== PA14_59130, TIGR03761 family integrating conjugative element protein in Pseudomonas aeruginosa ==

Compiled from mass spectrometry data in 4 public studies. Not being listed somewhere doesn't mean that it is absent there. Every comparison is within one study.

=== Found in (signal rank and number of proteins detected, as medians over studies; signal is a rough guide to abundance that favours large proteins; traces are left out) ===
* cultured cells; rank 1500 of 2800 (3 studies, 1500 to 2100)

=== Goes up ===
* Pseudomonas aeruginosa PA14 liquid cultures; 6 h vs 1 h of growth: 1.8-fold (n=4)

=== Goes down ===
* Pseudomonas aeruginosa UCBPP-PA14 cells in MOPS minimal medium; nutrient-replete growth vs 48 h nitrogen starvation: 1.7-fold (n=4)